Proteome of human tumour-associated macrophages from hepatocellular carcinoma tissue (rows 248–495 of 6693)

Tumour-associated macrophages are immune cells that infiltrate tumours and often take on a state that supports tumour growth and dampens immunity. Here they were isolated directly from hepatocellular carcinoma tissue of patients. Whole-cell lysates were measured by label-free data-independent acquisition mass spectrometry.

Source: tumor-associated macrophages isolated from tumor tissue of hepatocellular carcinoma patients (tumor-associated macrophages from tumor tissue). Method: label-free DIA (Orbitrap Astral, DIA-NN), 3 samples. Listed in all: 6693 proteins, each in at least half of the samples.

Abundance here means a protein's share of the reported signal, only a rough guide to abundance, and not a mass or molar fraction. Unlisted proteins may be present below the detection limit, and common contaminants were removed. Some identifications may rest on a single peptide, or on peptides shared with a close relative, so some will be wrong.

248. CAT (Catalase) [P04040] [0.067%]
249. RACK1 (Small ribosomal subunit protein RACK1) [P63244] [0.067%]
250. SDHB (Succinate dehydrogenase [ubiquinone] iron-sulfur subunit, mitochondrial) [P21912] [0.067%]
251. VDAC2 (Non-selective voltage-gated ion channel VDAC2) [P45880] [0.067%]
252. CTSL (Procathepsin L) [P07711] [0.067%]
253. SRSF11 (Serine and arginine rich splicing factor 11) [S4R3C4] [0.067%]
254. PDIA4 (Protein disulfide-isomerase A4) [P13667] [0.067%]
255. HNRNPAB (Heterogeneous nuclear ribonucleoprotein A/B) [D6R9P3] [0.067%]
256. APOC2 (Apolipoprotein C-II) [P02655] [0.066%]
257. UQCRC2 (Cytochrome b-c1 complex subunit 2, mitochondrial) [P22695] [0.066%]
258. LDHB (L-lactate dehydrogenase B chain) [P07195] [0.066%]
259. PRDX2 (Peroxiredoxin-2) [P32119] [0.066%]
260. VPS26B (Vacuolar protein sorting-associated protein 26B) [Q4G0F5] [0.065%]
261. GAA (Lysosomal alpha-glucosidase) [P10253] [0.063%]
262. KRT8 (Keratin, type II cytoskeletal 8) [P05787] [0.063%]
263. ADK (Adenosine kinase) [P55263] [0.063%]
264. MATR3 (Matrin 3) [A8MXP9] [0.063%]
265. PPT1 (Palmitoyl-protein thioesterase 1) [P50897] [0.063%]
266. PHB2 (Prohibitin-2) [Q99623] [0.063%]
267. LAMTOR5 (Ragulator complex protein LAMTOR5) [O43504] [0.063%]
268. ZYX (Zyxin) [Q15942] [0.063%]
269. TUBB4B (Tubulin beta-4B chain) [P68371] [0.062%]
270. GC (Vitamin D-binding protein) [P02774] [0.062%]
271. HNRNPH1 (Heterogeneous nuclear ribonucleoprotein H1) [A0A9L9PY23] [0.062%]
272. HBA2 (Hemoglobin subunit alpha 2) [A0A2R8Y7C0] [0.061%]
273. KATNAL2 (Katanin catalytic subunit A1 like 2) [K7EM02] [0.061%]
274. ATP5F1E (ATP synthase F(1) complex subunit epsilon, mitochondrial) [P56381] [0.061%]
275. IL1RN (Interleukin-1 receptor antagonist protein) [P18510] [0.061%]
276. ACAA2 (3-ketoacyl-CoA thiolase, mitochondrial) [P42765] [0.06%]
277. SRSF5 (Serine/arginine-rich splicing factor 5) [Q13243] [0.06%]
278. GLRX3 (Glutaredoxin-3) [O76003] [0.06%]
279. H2BC12L (Histone H2B type F-S) [P57053] [0.06%]
280. GM2A (Ganglioside GM2 activator) [P17900] [0.059%]
281. DPP7 (Dipeptidyl peptidase 2) [Q9UHL4] [0.059%]
282. CA2 (Carbonic anhydrase 2) [P00918] [0.059%]
283. CTSS (Cathepsin S) [P25774] [0.059%]
284. HDGF (Heparin binding growth factor) [A0AA34QVG5] [0.059%]
285. PGAM1 (Phosphoglycerate mutase 1) [P18669] [0.059%]
286. ITGB2 (Integrin beta-2) [P05107] [0.059%]
287. COX17 (Cytochrome c oxidase copper chaperone) [Q14061] [0.058%]
288. UQCRC1 (Cytochrome b-c1 complex subunit 1, mitochondrial) [P31930] [0.058%]
289. HNRNPR (Heterogeneous nuclear ribonucleoprotein R) [O43390] [0.058%]
290. GRPEL1 (GrpE protein homolog 1, mitochondrial) [Q9HAV7] [0.058%]
291. CAPZA1 (F-actin-capping protein subunit alpha-1) [P52907] [0.058%]
292. UQCRH (Cytochrome b-c1 complex subunit 6, mitochondrial) [P07919] [0.057%]
293. NDUFA8 (NADH dehydrogenase [ubiquinone] 1 alpha subcomplex subunit 8) [P51970] [0.057%]
294. XRCC5 (X-ray repair cross-complementing protein 5) [P13010] [0.057%]
295. ATP6V0D1 (V-type proton ATPase subunit d 1) [P61421] [0.057%]
296. H1-5 (Histone H1.5) [P16401] [0.057%]
297. SNRPD3 (Small nuclear ribonucleoprotein Sm D3) [P62318] [0.057%]
298. ATP5ME (ATP synthase F(0) complex subunit e, mitochondrial) [P56385] [0.057%]
299. MTHFD2 (Bifunctional methylenetetrahydrofolate dehydrogenase/cyclohydrolase, mitochondrial) [P13995] [0.056%]
300. SNRPG (Small nuclear ribonucleoprotein G) [P62308] [0.056%]
301. RPS19 (Small ribosomal subunit protein eS19) [P39019] [0.055%]
302. GRK7 (Rhodopsin kinase GRK7) [Q8WTQ7] [0.055%]
303. COX4I1 (Cytochrome c oxidase subunit 4 isoform 1, mitochondrial) [P13073] [0.055%]
304. MRPL12 (Large ribosomal subunit protein bL12m) [P52815] [0.055%]
305. EDEM3 (ER degradation-enhancing alpha-mannosidase-like protein 3) [Q9BZQ6] [0.055%]
306. GLS (Glutaminase kidney isoform, mitochondrial) [O94925] [0.055%]
307. CBX3 (Chromobox protein homolog 3) [Q13185] [0.054%]
308. PTBP2 (Polypyrimidine tract-binding protein 2) [Q9UKA9] [0.054%]
309. RBM3 (RNA-binding protein 3) [P98179] [0.054%]
310. GLUD1 (Glutamate dehydrogenase 1, mitochondrial) [P00367] [0.054%]
311. PSME1 (Proteasome activator complex subunit 1) [Q06323] [0.053%]
312. PARP1 (Poly [ADP-ribose] polymerase 1) [P09874] [0.053%]
313. CTSC (Dipeptidyl peptidase 1) [P53634] [0.053%]
314. ITGB5 (Integrin beta-5) [P18084] [0.053%]
315. MICAL2 ([F-actin]-monooxygenase MICAL2) [O94851] [0.053%]
316. TPM4 (Tropomyosin alpha-4 chain) [P67936] [0.053%]
317. TOP1 (DNA topoisomerase 1) [P11387] [0.053%]
318. SUMO2 (Small ubiquitin-related modifier 2) [P61956] [0.053%]
319. GOLGA2 (Golgin A2) [A0A087WYC0] [0.052%]
320. RPS3 (Small ribosomal subunit protein uS3) [P23396] [0.052%]
321. SAMHD1 (Deoxynucleoside triphosphate triphosphohydrolase SAMHD1) [Q9Y3Z3] [0.052%]
322. NUCB1 (Nucleobindin-1) [Q02818] [0.052%]
323. HNRNPL (Heterogeneous nuclear ribonucleoprotein L) [A0A3B3ITJ4] [0.051%]
324. LRPAP1 (Alpha-2-macroglobulin receptor-associated protein) [P30533] [0.051%]
325. RPSA2 (Small ribosomal subunit protein uS2B) [A0A8I5KQE6] [0.051%]
326. ZMPSTE24 (CAAX prenyl protease 1 homolog) [O75844] [0.051%]
327. RBM8A (RNA-binding protein 8A) [Q9Y5S9] [0.051%]
328. HMGB1 (High mobility group protein B1) [P09429] [0.051%]
329. LRRC59 (Leucine-rich repeat-containing protein 59) [Q96AG4] [0.05%]
330. U2AF2 (Splicing factor U2AF 65 kDa subunit) [P26368] [0.05%]
331. RAN (GTP-binding nuclear protein Ran) [P62826] [0.05%]
332. TLN1 (Talin-1) [Q9Y490] [0.05%]
333. RAB1B (Ras-related protein Rab-1B) [Q9H0U4] [0.049%]
334. DNTTIP2 (Deoxynucleotidyltransferase terminal-interacting protein 2) [Q5QJE6] [0.049%]
335. TPT1 (Translationally-controlled tumor protein) [P13693] [0.049%]
336. TRA2B (Transformer-2 protein homolog beta) [P62995] [0.049%]
337. BSG (Basigin) [P35613] [0.048%]
338. COLGALT1 (Procollagen galactosyltransferase 1) [Q8NBJ5] [0.048%]
339. RBM14 (RNA-binding protein 14) [Q96PK6] [0.048%]
340. CHI3L1 (Chitinase-3-like protein 1) [P36222] [0.048%]
341. ANXA4 (Annexin A4) [P09525] [0.048%]
342. ATP6V1G1 (V-type proton ATPase subunit G 1) [O75348] [0.048%]
343. FAM111A (Serine protease FAM111A) [Q96PZ2] [0.047%]
344. NUDT21 (Cleavage and polyadenylation specificity factor subunit 5) [O43809] [0.047%]
345. MAN2B1 (Lysosomal alpha-mannosidase) [O00754] [0.047%]
346. M0R076 (Heterogeneous nuclear ribonucleoprotein L RRM domain-containing protein) [0.047%]
347. ETHE1 (Persulfide dioxygenase ETHE1, mitochondrial) [O95571] [0.047%]
348. TUBA4A (Tubulin alpha-4A chain) [P68366] [0.046%]
349. NUCB2 (Nucleobindin-2) [P80303] [0.046%]
350. ACADVL (Very long-chain specific acyl-CoA dehydrogenase, mitochondrial) [P49748] [0.046%]
351. PGD (6-phosphogluconate dehydrogenase, decarboxylating) [P52209] [0.046%]
352. VCP (Transitional endoplasmic reticulum ATPase) [P55072] [0.046%]
353. MANF (Mesencephalic astrocyte-derived neurotrophic factor) [P55145] [0.046%]
354. HSD17B10 (3-hydroxyacyl-CoA dehydrogenase type-2) [Q99714] [0.045%]
355. ECH1 (Delta(3,5)-Delta(2,4)-dienoyl-CoA isomerase, mitochondrial) [Q13011] [0.045%]
356. PDCD6 (Programmed cell death protein 6) [O75340] [0.045%]
357. XRCC6 (X-ray repair cross-complementing protein 6) [P12956] [0.045%]
358. HSD17B4 (Hydroxysteroid 17-beta dehydrogenase 4) [A0A2R8Y7L2] [0.045%]
359. TIMM13 (Mitochondrial import inner membrane translocase subunit Tim13) [Q9Y5L4] [0.045%]
360. EIF6 (Eukaryotic translation initiation factor 6) [P56537] [0.045%]
361. GNB2 (Guanine nucleotide-binding protein G(I)/G(S)/G(T) subunit beta-2) [P62879] [0.045%]
362. CANX (Calnexin) [A0A7P0T937] [0.045%]
363. SRP9 (Signal recognition particle 9 kDa protein) [P49458] [0.045%]
364. LAMP1 (Lysosome-associated membrane glycoprotein 1) [P11279] [0.044%]
365. SHMT2 (Serine hydroxymethyltransferase, mitochondrial) [P34897] [0.044%]
366. A0A590UK80 (RRM domain-containing protein) [0.044%]
367. DDX39A (ATP-dependent RNA helicase DDX39A) [O00148] [0.044%]
368. STOML2 (Stomatin-like protein 2, mitochondrial) [Q9UJZ1] [0.044%]
369. RPL23A (Large ribosomal subunit protein uL23) [P62750] [0.044%]
370. ACO2 (Aconitate hydratase, mitochondrial) [Q99798] [0.043%]
371. SDHA (Succinate dehydrogenase [ubiquinone] flavoprotein subunit, mitochondrial) [P31040] [0.043%]
372. CTSH (Cathepsin H) [A0A7I2V3E8] [0.043%]
373. MACROH2A1 (Core histone macro-H2A.1) [O75367] [0.043%]
374. PTGS1 (Prostaglandin G/H synthase 1) [P23219] [0.043%]
375. DSTN (Destrin) [P60981] [0.043%]
376. TRAP1 (Heat shock protein 75 kDa, mitochondrial) [Q12931] [0.043%]
377. LAMP2 (Lysosome-associated membrane glycoprotein 2) [P13473] [0.043%]
378. SAP18 (Histone deacetylase complex subunit SAP18) [O00422] [0.043%]
379. F5 (Coagulation factor V) [P12259] [0.043%]
380. SDCBP (Syntenin-1) [O00560] [0.043%]
381. RNASET2 (Ribonuclease T2) [O00584] [0.043%]
382. LAMTOR3 (Ragulator complex protein LAMTOR3) [Q9UHA4] [0.042%]
383. RPS3A (Small ribosomal subunit protein eS1) [P61247] [0.042%]
384. CCAR2 (Cell cycle and apoptosis regulator protein 2) [Q8N163] [0.042%]
385. ACTN1 (Alpha-actinin-1) [P12814] [0.042%]
386. TAGLN2 (Transgelin-2) [P37802] [0.042%]
387. ATP5IF1 (ATPase inhibitor, mitochondrial) [Q9UII2] [0.042%]
388. FBL (rRNA 2'-O-methyltransferase fibrillarin) [P22087] [0.042%]
389. ANP32A (Acidic leucine-rich nuclear phosphoprotein 32 family member A) [P39687] [0.042%]
390. YWHAE (14-3-3 protein epsilon) [P62258] [0.041%]
391. SNRPE (Small nuclear ribonucleoprotein E) [P62304] [0.041%]
392. PARK7 (Parkinson disease protein 7) [Q99497] [0.041%]
393. DBI (Acyl-CoA-binding protein) [P07108] [0.041%]
394. HNRNPA0 (Heterogeneous nuclear ribonucleoprotein A0) [Q13151] [0.041%]
395. CCL15 (C-C motif chemokine 15) [Q16663] [0.041%]
396. TOMM20 (Mitochondrial import receptor subunit TOM20 homolog) [Q15388] [0.041%]
397. RPSA (Small ribosomal subunit protein uS2) [P08865] [0.04%]
398. PSMA1 (Proteasome subunit alpha type-1) [P25786] [0.04%]
399. PRPF8 (Pre-mRNA-processing-splicing factor 8) [Q6P2Q9] [0.04%]
400. UBA1 (Ubiquitin-like modifier-activating enzyme 1) [P22314] [0.04%]
401. TUBB6 (Tubulin beta-6 chain) [Q9BUF5] [0.04%]
402. GBA1 (Lysosomal acid glucosylceramidase) [P04062] [0.039%]
403. RPS12 (Small ribosomal subunit protein eS12) [P25398] [0.039%]
404. DDX17 (Probable ATP-dependent RNA helicase DDX17) [Q92841] [0.039%]
405. H1-4 (Histone H1.4) [P10412] [0.039%]
406. GSTP1 (Glutathione S-transferase P) [P09211] [0.039%]
407. HMCN1 (Hemicentin-1) [Q96RW7] [0.039%]
408. SLC25A24 (Mitochondrial adenyl nucleotide antiporter SLC25A24) [Q6NUK1] [0.039%]
409. TIMM9 (Mitochondrial import inner membrane translocase subunit Tim9) [Q9Y5J7] [0.039%]
410. ANP32B (Acidic leucine-rich nuclear phosphoprotein 32 family member B) [Q92688] [0.039%]
411. CDC37 (Hsp90 co-chaperone Cdc37) [K7EKQ2] [0.039%]
412. RPLP0 (Large ribosomal subunit protein uL10) [P05388] [0.038%]
413. DHX9 (ATP-dependent RNA helicase A) [Q08211] [0.038%]
414. ACTN3 (Actinin alpha 3) [A0A087WSZ2] [0.038%]
415. HNRNPUL2 (Heterogeneous nuclear ribonucleoprotein U-like protein 2) [Q1KMD3] [0.038%]
416. ICAM1 (Intercellular adhesion molecule 1) [P05362] [0.038%]
417. DNAJB11 (DnaJ homolog subfamily B member 11) [Q9UBS4] [0.038%]
418. ACTR2 (Actin-related protein 2) [P61160] [0.038%]
419. SLIRP (SRA stem-loop-interacting RNA-binding protein, mitochondrial) [Q9GZT3] [0.038%]
420. CMC1 (COX assembly mitochondrial protein homolog) [Q7Z7K0] [0.038%]
421. APOH (Beta-2-glycoprotein 1) [P02749] [0.038%]
422. ARPC5 (Actin-related protein 2/3 complex subunit 5) [O15511] [0.037%]
423. CTSA (Lysosomal protective protein) [P10619] [0.037%]
424. NOMO2 (BOS complex subunit NOMO2) [Q5JPE7] [0.037%]
425. CCL3L1 (C-C motif chemokine 3-like 1) [P16619] [0.037%]
426. MESD (LRP chaperone MESD) [Q14696] [0.037%]
427. MTDH (Protein LYRIC) [Q86UE4] [0.037%]
428. IDH3A (Isocitrate dehydrogenase [NAD] subunit alpha, mitochondrial) [P50213] [0.037%]
429. SND1 (Staphylococcal nuclease domain-containing protein 1) [Q7KZF4] [0.036%]
430. CORO1A (Coronin-1A) [P31146] [0.036%]
431. CLTA (Clathrin light chain A) [P09496] [0.036%]
432. SNRPD2 (Small nuclear ribonucleoprotein Sm D2) [P62316] [0.036%]
433. HPCAL1 (Hippocalcin-like protein 1) [P37235] [0.036%]
434. NDUFA5 (NADH dehydrogenase [ubiquinone] 1 alpha subcomplex subunit 5) [Q16718] [0.036%]
435. NSF (Vesicle-fusing ATPase) [A0A994J5K9] [0.036%]
436. ABRACL (Costars family protein ABRACL) [Q9P1F3] [0.036%]
437. GRSF1 (G-rich sequence factor 1) [Q12849] [0.036%]
438. RALY (RNA-binding protein Raly) [Q9UKM9] [0.036%]
439. HM13 (Signal peptide peptidase) [Q8TCT9] [0.036%]
440. SRSF9 (Serine/arginine-rich splicing factor 9) [Q13242] [0.035%]
441. DPYSL2 (Dihydropyrimidinase-related protein 2) [A0A1C7CYX9] [0.035%]
442. CHCHD10 (Coiled-coil-helix-coiled-coil-helix domain-containing protein 10, mitochondrial) [Q8WYQ3] [0.035%]
443. ATP6V1A (V-type proton ATPase catalytic subunit A) [P38606] [0.035%]
444. BCLAF1 (Bcl-2-associated transcription factor 1) [Q9NYF8] [0.035%]
445. PSPC1 (Paraspeckle component 1) [Q8WXF1] [0.035%]
446. RPS25 (Small ribosomal subunit protein eS25) [P62851] [0.035%]
447. VAPA (Vesicle-associated membrane protein-associated protein A) [Q9P0L0] [0.035%]
448. SRRM2 (Serine/arginine repetitive matrix protein 2) [Q9UQ35] [0.035%]
449. ANXA2P2 (Putative annexin A2-like protein) [A6NMY6] [0.034%]
450. PTGES3 (Prostaglandin E synthase 3) [Q15185] [0.034%]
451. CNPY2 (Protein canopy homolog 2) [Q9Y2B0] [0.034%]
452. PPA2 (Inorganic pyrophosphatase 2, mitochondrial) [Q9H2U2] [0.034%]
453. RPL12 (Large ribosomal subunit protein uL11) [P30050] [0.034%]
454. PNP (Purine nucleoside phosphorylase) [G3V5M2] [0.034%]
455. RPL27A (Large ribosomal subunit protein uL15) [P46776] [0.034%]
456. DNAJC3 (DnaJ homolog subfamily C member 3) [Q13217] [0.034%]
457. SAFB (Scaffold attachment factor B1) [Q15424] [0.034%]
458. TXNDC5 (Thioredoxin domain-containing protein 5) [Q8NBS9] [0.034%]
459. LPL (Lipoprotein lipase) [P06858] [0.034%]
460. CSTB (Cystatin-B) [P04080] [0.034%]
461. DDX21 (Nucleolar RNA helicase 2) [Q9NR30] [0.033%]
462. CUTA (Protein CutA) [O60888] [0.033%]
463. RPS21 (Small ribosomal subunit protein eS21) [P63220] [0.033%]
464. HSPA4 (Heat shock 70 kDa protein 4) [P34932] [0.033%]
465. UGGT1 (UDP-glucose:glycoprotein glucosyltransferase 1) [Q9NYU2] [0.033%]
466. SUMO1 (Small ubiquitin-related modifier 1) [P63165] [0.033%]
467. LGALS9 (Galectin-9) [O00182] [0.033%]
468. TGFB1 (Transforming growth factor beta-1 proprotein) [P01137] [0.033%]
469. GSTK1 (Glutathione S-transferase kappa 1) [Q9Y2Q3] [0.033%]
470. SSR4 (Translocon-associated protein subunit delta) [P51571] [0.033%]
471. CYC1 (Cytochrome c1, heme protein, mitochondrial) [P08574] [0.033%]
472. RTN4 (Reticulon-4) [Q9NQC3] [0.033%]
473. AIFM1 (Apoptosis-inducing factor 1, mitochondrial) [O95831] [0.033%]
474. SRSF10 (Serine/arginine-rich splicing factor 10) [O75494] [0.033%]
475. BCAP31 (B-cell receptor-associated protein 31) [P51572] [0.033%]
476. RAC1 (Ras-related C3 botulinum toxin substrate 1) [P63000] [0.033%]
477. SDF2L1 (Stromal cell-derived factor 2-like protein 1) [Q9HCN8] [0.032%]
478. PLBD2 (Putative phospholipase B-like 2) [Q8NHP8] [0.032%]
479. RPL23 (Large ribosomal subunit protein uL14) [P62829] [0.032%]
480. GPNMB (Transmembrane glycoprotein NMB) [Q14956] [0.032%]
481. ARPC3 (Actin-related protein 2/3 complex subunit 3) [O15145] [0.032%]
482. PRDX6 (Peroxiredoxin-6) [P30041] [0.032%]
483. NME1-NME2 (Nucleoside diphosphate kinase) [Q32Q12] [0.032%]
484. SUMF2 (Inactive C-alpha-formylglycine-generating enzyme 2) [Q8NBJ7] [0.032%]
485. IMMT (MICOS complex subunit MIC60) [Q16891] [0.032%]
486. FUBP1 (Far upstream element-binding protein 1) [Q96AE4] [0.032%]
487. MCFD2 (Multiple coagulation factor deficiency protein 2) [Q8NI22] [0.032%]
488. RPS28 (Small ribosomal subunit protein eS28) [P62857] [0.032%]
489. RPS6 (Small ribosomal subunit protein eS6) [P62753] [0.032%]
490. SCARB2 (Lysosome membrane protein 2) [Q14108] [0.032%]
491. NDUFB9 (NADH dehydrogenase [ubiquinone] 1 beta subcomplex subunit 9) [Q9Y6M9] [0.032%]
492. CHCHD4 (Mitochondrial intermembrane space import and assembly protein 40) [Q8N4Q1] [0.032%]
493. TUBAL3 (Tubulin alpha chain-like 3) [A6NHL2] [0.032%]
494. ILF2 (Interleukin enhancer-binding factor 2) [Q12905] [0.032%]
495. ELAVL1 (ELAV-like protein 1) [Q15717] [0.032%]